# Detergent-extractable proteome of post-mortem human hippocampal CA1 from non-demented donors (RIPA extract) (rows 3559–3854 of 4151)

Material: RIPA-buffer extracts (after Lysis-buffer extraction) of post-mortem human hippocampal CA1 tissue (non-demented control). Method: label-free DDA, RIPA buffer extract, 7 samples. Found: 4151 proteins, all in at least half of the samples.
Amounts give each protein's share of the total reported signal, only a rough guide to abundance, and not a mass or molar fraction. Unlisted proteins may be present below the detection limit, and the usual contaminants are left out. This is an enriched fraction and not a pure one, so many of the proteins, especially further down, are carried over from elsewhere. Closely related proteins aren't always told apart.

Gene name	Protein id	Amount (ppm)	Usual location
DERA	Q9Y315	3	cytoplasm and cytoplasmic granule
MCFD2	Q8NI22	3	endoplasmic reticulum and Golgi
DNER	Q8NFT8	3	cell membrane
NAPRT	Q6XQN6	3	cytoplasm and cytosol
RBM8A	Q9Y5S9	3	nucleus and cytoplasm
CD74	P04233	3	cell membrane and endoplasmic reticulum
TMF1	P82094	3	cytoplasm and nucleus
NAAA	Q02083	3	lysosome and membrane
EMC8	O43402	2.9	endoplasmic reticulum
CSNK1E	P49674	2.9	cytoplasm and nucleus
GGPS1	O95749	2.9	cytoplasm and perinuclear region
STRA6	Q9BX79	2.9	cell membrane
METAP2	P50579	2.9	cytoplasm
STRN3	Q13033	2.9	cytoplasm and membrane
TMEM160	Q9NX00	2.9	mitochondrion
SLC24A1	O60721	2.9	cell membrane
GPKOW	Q92917	2.9	nucleus
TYRO3	Q06418	2.9	cell membrane
MPZL1	O95297	2.9	membrane
RPS15	P62841	2.9	cytoplasm
NEK9	Q8TD19	2.9	cytoplasm and nucleus
TXNRD2	Q9NNW7	2.9	mitochondrion
ESYT1	Q9BSJ8	2.9	endoplasmic reticulum and cell membrane
SLC9A6	Q92581	2.9	endosome membrane and recycling endosome membrane
S100A2	P29034	2.9	
FAM8A1	Q9UBU6	2.9	membrane
GALNT4	Q8N4A0	2.9	Golgi
CPAMD8	Q8IZJ3	2.9	secreted and cell membrane
PAWR	Q96IZ0	2.9	cytoplasm and nucleus
MBOAT7	Q96N66	2.9	endoplasmic reticulum
PGLYRP2	Q96PD5	2.9	secreted and membrane
DLGAP3	O95886	2.9	cell membrane and postsynaptic density
UBE4B	O95155	2.9	cytoplasm and nucleus
OXLD1	Q5BKU9	2.9	
GFRA1	P56159	2.9	cell membrane and Golgi
CHTOP	Q9Y3Y2	2.9	nucleus and nucleolus
FNBP1L	Q5T0N5	2.9	cytoplasm and cytoskeleton
PKP4	Q99569	2.8	cell junction and desmosome
ARIH1	Q9Y4X5	2.8	cytoplasm and nucleus
SLC4A5	Q9BY07	2.8	apical cell membrane and basolateral cell membrane
BBS2	Q9BXC9	2.8	cell projection and cilium membrane
TYW5	A2RUC4	2.8	
ATAD1	Q8NBU5	2.8	mitochondrion and peroxisome
RBM26	Q5T8P6	2.8	
SARDH	Q9UL12	2.8	mitochondrion
FUCA1	P04066	2.8	lysosome
VAMP4	O75379	2.8	Golgi
CSNK1A1	P48729	2.8	cytoplasm and cytoskeleton
IGKV3-20	P01619	2.8	secreted and cell membrane
GNG13	Q9P2W3	2.8	cell membrane
PCP2	Q8IVA1	2.8	
SDCBP	O00560	2.8	cell junction and focal adhesion
SH3PXD2B	A1X283	2.8	cytoplasm and cell projection
SNRPB2	P08579	2.8	nucleus
UBTD2	Q8WUN7	2.8	cytoplasm
GPRASP2	Q96D09	2.8	
CTBS	Q01459	2.7	lysosome
CAMK2G	Q13555	2.7	sarcoplasmic reticulum membrane
EFHD1	Q9BUP0	2.7	mitochondrion
MTMR3	Q13615	2.7	cytoplasm and cytosol
PDE6C	P51160	2.7	cell membrane
FAM120C	Q9NX05	2.7	
G3BP1	Q13283	2.7	cytoplasm and cytosol
TP53RK	Q96S44	2.7	cytoplasm and nucleus
HMGCS1	Q01581	2.7	cytoplasm
HSPB2	Q16082	2.7	cytoplasm and nucleus
SLC39A7	Q92504	2.7	endoplasmic reticulum and Golgi
CSRP2	Q16527	2.7	nucleus
YTHDF3	Q7Z739	2.7	cytoplasm and cytosol
CHAMP1	Q96JM3	2.7	nucleus and chromosome
FGGY	Q96C11	2.7	
STAM2	O75886	2.7	cytoplasm and early endosome membrane
IGKV3-7	A0A075B6H7	2.6	secreted and cell membrane
DNASE2	O00115	2.6	lysosome
RUSF1	Q96GQ5	2.6	membrane
LSM1	O15116	2.6	cytoplasm and p-body
IQGAP1	P46940	2.6	cell membrane and nucleus
H2AC1	Q96QV6	2.6	nucleus and chromosome
DNAJC12	Q9UKB3	2.6	cytoplasm
CNTN4	Q8IWV2	2.6	cell membrane and secreted
PYCR3	Q53H96	2.6	cytoplasm
TBCD	Q9BTW9	2.6	cell junction and tight junction
FMR1	Q06787	2.6	cytoplasm and cytoplasmic ribonucleoprotein granule
LGALS8	O00214	2.6	cytoplasmic vesicle and cytoplasm
GMPPA	Q96IJ6	2.6	cytoplasm
SDHD	O14521	2.6	mitochondrion
SCAI	Q8N9R8	2.6	membrane and nucleus
PHACTR1	Q9C0D0	2.6	cytoplasm and synapse
IGHG4	P01861	2.5	secreted and cell membrane
ZFYVE19	Q96K21	2.5	cytoplasm and cytoskeleton
SEC61A1	P61619	2.5	endoplasmic reticulum
TATDN3	Q17R31	2.5	nucleus
THSD7A	Q9UPZ6	2.5	cell membrane and cell projection
ECI2	O75521	2.5	mitochondrion and peroxisome
FOLR1	P15328	2.5	cell membrane and apical cell membrane
CDS1	Q92903	2.5	endoplasmic reticulum
ECM1	Q16610	2.5	secreted and extracellular space
NAV1	Q8NEY1	2.5	cytoplasm and cytoskeleton
HTR1A	P08908	2.5	cell membrane and cell projection
NLGN4X	Q8N0W4	2.5	cell membrane and postsynaptic density membrane
RUFY1	Q96T51	2.5	early endosome membrane
C1QL1	O75973	2.5	secreted
HS2ST1	Q7LGA3	2.5	Golgi
INPP1	P49441	2.5	
FKBP8	Q14318	2.5	mitochondrion
MMUT	P22033	2.5	mitochondrion and cytoplasm
MRPS28	Q9Y2Q9	2.5	mitochondrion
CD276	Q5ZPR3	2.5	membrane
CHID1	Q9BWS9	2.5	secreted and lysosome
ABCD3	P28288	2.4	peroxisome
LMBRD2	Q68DH5	2.4	cell membrane
BDNF	P23560	2.4	secreted
VPS13C	Q709C8	2.4	mitochondrion and lipid droplet
FCGR1A	P12314	2.4	cell membrane
SFXN5	Q8TD22	2.4	mitochondrion
CNMD	O75829	2.4	secreted and extracellular space
NRP1	O14786	2.4	secreted and mitochondrion
AMT	P48728	2.4	mitochondrion
PCM1	Q15154	2.4	cytoplasm and cytoskeleton
GLOD5	A6NK44	2.4	
IGSF9B	Q9UPX0	2.4	postsynaptic cell membrane and postsynaptic density
USP39	Q53GS9	2.4	nucleus
HDAC2	Q92769	2.4	nucleus and cytoplasm
THBS4	P35443	2.4	endoplasmic reticulum and sarcoplasmic reticulum
TOP1	P11387	2.4	nucleus and nucleolus
PALS1	Q8N3R9	2.4	Golgi and cell membrane
GUCY2D	Q02846	2.4	photoreceptor outer segment membrane and endoplasmic reticulum
SLC22A8	Q8TCC7	2.4	basolateral cell membrane
GSTT1	P30711	2.4	cytoplasm
FAM117B	Q6P1L5	2.4	
SLC6A13	Q9NSD5	2.4	cell membrane and basolateral cell membrane
TSPAN15	O95858	2.4	cell membrane and late endosome membrane
MGLL	Q99685	2.4	cytoplasm and cytosol
CRYBG3	Q68DQ2	2.3	
CEP41	Q9BYV8	2.3	cytoplasm and cytoskeleton
BNIP1	Q12981	2.3	endoplasmic reticulum and mitochondrion
MRPL27	Q9P0M9	2.3	mitochondrion
LCMT1	Q9UIC8	2.3	
BUD31	P41223	2.3	nucleus
IK	Q13123	2.3	nucleus and nucleoplasm
COL4A3	Q01955	2.3	secreted and extracellular space
ASDURF	L0R819	2.3	cytoplasm
ATE1	O95260	2.3	nucleus and cytoplasm
FAM131B	Q86XD5	2.3	
DIP2C	Q9Y2E4	2.3	
LPA	P08519	2.3	
SAR1A	Q9NR31	2.3	endoplasmic reticulum and Golgi
PPP1CC	P36873	2.3	cytoplasm and nucleus
SLC25A46	Q96AG3	2.3	mitochondrion
DCT	P40126	2.3	melanosome membrane and melanosome
MRC2	Q9UBG0	2.3	membrane
SAMHD1	Q9Y3Z3	2.3	nucleus and chromosome
DHRS13	Q6UX07	2.3	secreted
DMXL2	Q8TDJ6	2.3	cytoplasmic vesicle and secretory vesicle
PPP2R5E	Q16537	2.2	cytoplasm
SLC6A5	Q9Y345	2.2	cell membrane
NOTCH1	P46531	2.2	cell membrane and late endosome membrane
CTCF	P49711	2.2	nucleus and nucleoplasm
MFRP	Q9BY79	2.2	apical cell membrane
PTDSS2	Q9BVG9	2.2	endoplasmic reticulum
TSPYL4	Q9UJ04	2.2	
TRAPPC6B	Q86SZ2	2.2	Golgi and endoplasmic reticulum
PAF1	Q8N7H5	2.2	nucleus
PDS5A	Q29RF7	2.2	nucleus
ATG9A	Q7Z3C6	2.2	preautophagosomal structure membrane and cytoplasmic vesicle
NUP153	P49790	2.2	nucleus and nuclear pore complex
MRPL17	Q9NRX2	2.2	mitochondrion
PI16	Q6UXB8	2.2	secreted
LRP1B	Q9NZR2	2.2	membrane
ALG11	Q2TAA5	2.2	endoplasmic reticulum
DIP2A	Q14689	2.2	cell membrane and mitochondrion
SWAP70	Q9UH65	2.2	cytoplasm and cell membrane
IGHA2	P01877	2.2	secreted and cell membrane
ALDH1B1	P30837	2.2	mitochondrion
GLDC	P23378	2.1	mitochondrion
NME2P1	O60361	2.1	
PDS5B	Q9NTI5	2.1	nucleus
NAA10	P41227	2.1	cytoplasm and nucleus
FAM50A	Q14320	2.1	nucleus
PHIP	Q8WWQ0	2.1	nucleus
CIAPIN1	Q6FI81	2.1	cytoplasm and nucleus
NEDD4L	Q96PU5	2.1	cytoplasm and Golgi
TMEM126B	Q8IUX1	2.1	mitochondrion
SLC25A10	Q9UBX3	2.1	mitochondrion
PRKACA	P17612	2.1	cytoplasm and cell membrane
JAGN1	Q8N5M9	2.1	endoplasmic reticulum
GAPVD1	Q14C86	2.1	membrane and endosome
OXA1L	Q15070	2.1	mitochondrion
PALMD	Q9NP74	2.1	cytoplasm and cell projection
ATXN10	Q9UBB4	2.1	cytoplasm and perinuclear region
VPS37B	Q9H9H4	2.1	late endosome membrane
COA1	Q9GZY4	2.1	mitochondrion
NDUFAF8	A1L188	2.1	mitochondrion
LRRC20	Q8TCA0	2.1	
UFSP2	Q9NUQ7	2	endoplasmic reticulum and cytoplasm
UBE2H	P62256	2	
RAB5A	P20339	2	cell membrane and early endosome membrane
MTFR1L	Q9H019	2	mitochondrion
MAIP1	Q8WWC4	2	mitochondrion
EMC6	Q9BV81	2	endoplasmic reticulum
ELAVL3	Q14576	2	
TRIM36	Q9NQ86	2	cytoplasm and cytoplasmic vesicle
MPP7	Q5T2T1	2	membrane and lateral cell membrane
RECQL	P46063	2	nucleus
SEZ6	Q53EL9	2	cell membrane
AGO2	Q9UKV8	2	cytoplasm and p-body
MYL1	P05976	2	
PITPNM1	O00562	2	cytoplasm and Golgi
GRIN2B	Q13224	2	cell membrane and postsynaptic cell membrane
NID2	Q14112	2	secreted and extracellular space
STMN4	Q9H169	2	Golgi and cell projection
CBS	P35520	2	cytoplasm and nucleus
SERPINH1	P50454	2	endoplasmic reticulum
SEMA4A	Q9H3S1	2	cell membrane
RPS9	P46781	2	cytoplasm and nucleus
MERTK	Q12866	2	cell membrane
CELF1	Q92879	2	nucleus and cytoplasm
EFR3B	Q9Y2G0	2	cell membrane and cytoplasm
WIF1	Q9Y5W5	2	secreted
ZFPL1	O95159	2	Golgi
SNRPF	P62306	2	cytoplasm and cytosol
BACC1	Q8IXM2	2	nucleus
GATC	O43716	2	mitochondrion
TOMM5	Q8N4H5	1.9	mitochondrion
NLN	Q9BYT8	1.9	mitochondrion and cytoplasm
PI4K2A	Q9BTU6	1.9	Golgi and membrane raft
NT5DC2	Q9H857	1.9	cytoplasm
COX19	Q49B96	1.9	cytoplasm and cytosol
ARID1A	O14497	1.9	nucleus
ITM2C	Q9NQX7	1.9	lysosome and cell membrane
PTPMT1	Q8WUK0	1.9	mitochondrion
CYP27A1	Q02318	1.9	mitochondrion
SOX2	P48431	1.9	nucleus and cytoplasm
NT5DC1	Q5TFE4	1.9	
GLB1L2	Q8IW92	1.9	secreted
PTPRC	P08575	1.9	cell membrane and membrane raft
RPS16	P62249	1.9	cytoplasm and nucleus
MAN1A2	O60476	1.9	Golgi
DTNBP1	Q96EV8	1.9	cytoplasm and cytoplasmic vesicle membrane
TXLNA	P40222	1.9	
MAP2K4	P45985	1.9	cytoplasm and nucleus
C4B	P0C0L5	1.9	secreted and synapse
TPBG	Q13641	1.9	cell membrane
LLGL1	Q15334	1.9	early endosome membrane and Golgi
CAMK1D	Q8IU85	1.9	cytoplasm and nucleus
SH3GLB1	Q9Y371	1.9	cytoplasm and Golgi
POLR2F	P61218	1.9	nucleus and nucleolus
SRSF5	Q13243	1.9	nucleus
EIF4EBP2	Q13542	1.8	cytoplasm and nucleus
GSTK1	Q9Y2Q3	1.8	peroxisome
TPRKB	Q9Y3C4	1.8	cytoplasm and cytosol
IRF2BP2	Q7Z5L9	1.8	cytoplasm and nucleus
POLDIP3	Q9BY77	1.8	nucleus and cytoplasm
RALGAPA1	Q6GYQ0	1.8	cytoplasm and nucleus
ACOT2	P49753	1.8	mitochondrion
RIOX2	Q8IUF8	1.8	nucleus and nucleolus
SGPL1	O95470	1.8	endoplasmic reticulum
RAB3GAP1	Q15042	1.8	cytoplasm and endoplasmic reticulum
GRM2	Q14416	1.8	cell membrane and synapse
SDF2	Q99470	1.8	secreted
NIBAN1	Q9BZQ8	1.8	cytoplasm and membrane
TUBAL3	A6NHL2	1.8	cytoplasm and cytoskeleton
PDZD11	Q5EBL8	1.8	secreted and cytoplasm
MAGOH	P61326	1.8	nucleus and cytoplasm
TBC1D5	Q92609	1.8	endosome membrane and cytoplasmic vesicle
DLGAP1	O14490	1.8	cell membrane and postsynaptic density
FAM120B	Q96EK7	1.8	nucleus
PGGT1B	P53609	1.8	
L3HYPDH	Q96EM0	1.8	
DENND1A	Q8TEH3	1.8	cytoplasmic vesicle and clathrin-coated vesicle membrane
ASAP2	O43150	1.8	cytoplasm and Golgi
CCN3	P48745	1.8	secreted and cytoplasm
C1QB	P02746	1.8	secreted and cell surface
CERK	Q8TCT0	1.8	cytoplasm and cell membrane
PRKAG2	Q9UGJ0	1.8	
CHSY3	Q70JA7	1.8	Golgi
TMLHE	Q9NVH6	1.7	mitochondrion
NUDT9	Q9BW91	1.7	mitochondrion
SUN1	O94901	1.7	nucleus
IGF2BP2	Q9Y6M1	1.7	nucleus and cytoplasm
TMEM143	Q96AN5	1.7	membrane
GCDH	Q92947	1.7	mitochondrion
KIAA2013	Q8IYS2	1.7	membrane
KNDC1	Q76NI1	1.7	cell projection and dendrite
AP3S1	Q92572	1.7	Golgi and cytoplasmic vesicle membrane
RPE	Q96AT9	1.7	
LMF1	Q96S06	1.7	endoplasmic reticulum
TMUB1	Q9BVT8	1.7	membrane and postsynaptic cell membrane
CLTRN	Q9HBJ8	1.7	cell membrane
SELENOS	Q9BQE4	1.7	endoplasmic reticulum and cytoplasm
TIMP1	P01033	1.7	secreted
EIF4E	P06730	1.7	cytoplasm and p-body
TECPR1	Q7Z6L1	1.7	cytoplasmic vesicle and autophagosome membrane
NAGA	P17050	1.7	lysosome
CFHR3	Q02985	1.7	secreted
IARS1	P41252	1.7	cytoplasm and cytosol